Title: DL4130C – Transmembrane protein in Arabidopsis thaliana [F4JLQ2]

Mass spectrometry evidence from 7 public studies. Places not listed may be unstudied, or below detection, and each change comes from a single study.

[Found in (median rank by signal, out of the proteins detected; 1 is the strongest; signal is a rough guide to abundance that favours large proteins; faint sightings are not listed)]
- seed — no. 2300 of 7800 (1 study)
- seedling — no. 2400 of 5300 (2 studies, 2400 to 2500)
- mature pollen — no. 2200 of 3700 (1 study)
- whole plant — no. 5600 of 10000 (1 study)

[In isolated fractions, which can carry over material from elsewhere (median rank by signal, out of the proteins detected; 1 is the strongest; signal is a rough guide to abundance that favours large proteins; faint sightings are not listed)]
- seed, monosomes — no. 650 of 6300 (1 study)
- seed, polysomes — no. 600 of 5300 (1 study)
- inflorescence, nuclei-enriched extract — no. 820 of 3200 (1 study)

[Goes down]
- imbibed (48 h) vs after-ripened seeds, monosomal fraction [seeds of Arabidopsis thaliana accession Cvi-0]: 2.4× (n=3)